## Xaa-Pro dipeptidase (PEPD) in Macaca mulatta [G7NLG9]

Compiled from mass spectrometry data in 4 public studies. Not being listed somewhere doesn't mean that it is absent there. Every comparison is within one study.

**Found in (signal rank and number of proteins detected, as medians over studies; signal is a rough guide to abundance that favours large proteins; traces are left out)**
ileocecum [rank 210 of 5300 (1 study)]
duodenum [rank 400 of 5900 (1 study)]
pituitary gland [rank 530 of 7200 (1 study)]
thyroid gland [rank 440 of 5000 (1 study)]
spleen [rank 510 of 6400 (1 study)]
kidney [rank 500 of 5900 (1 study)]
skin of back [rank 510 of 5300 (1 study)]
aortic arch [rank 510 of 4800 (1 study)]
thymus [rank 630 of 6800 (1 study)]
hippocampus [rank 590 of 5800 (1 study)]
lung [rank 740 of 6200 (1 study)]
stomach [rank 770 of 6600 (1 study)]
adrenal gland [rank 840 of 7100 (1 study)]
carotid artery [rank 760 of 4500 (1 study)]
cecum [rank 960 of 6500 (1 study)]
pancreas [rank 940 of 5300 (1 study)]
hypothalamus [rank 1000 of 6100 (1 study)]
frontal pole [rank 1100 of 6000 (1 study)]
uterus [rank 950 of 4800 (1 study)]
supramarginal gyrus [rank 1100 of 6200 (1 study)]
superior temporal gyrus [rank 1200 of 6000 (1 study)]
femoral artery [rank 940 of 3500 (1 study)]
facial skin [rank 1000 of 3400 (1 study)]
liver [rank 1400 of 4900 (1 study)]
fallopian tube [rank 1600 of 6400 (1 study)]
primary visual cortex [rank 710 of 1200 (1 study)]
ovary [rank 1400 of 4400 (1 study)]
seminal plasma [rank 880 of 1600 (1 study)]
femoral vein [rank 1400 of 3300 (1 study)]
heart [rank 1500 of 3300 (1 study)]

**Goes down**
albumin-depleted amniotic fluid from pregnant rhesus macaques | gestation day 110 vs day 85 | 1.8-fold (n=7)
albumin-depleted amniotic fluid from pregnant rhesus macaques | gestation day 135 vs day 85 | 1.9-fold (n=7)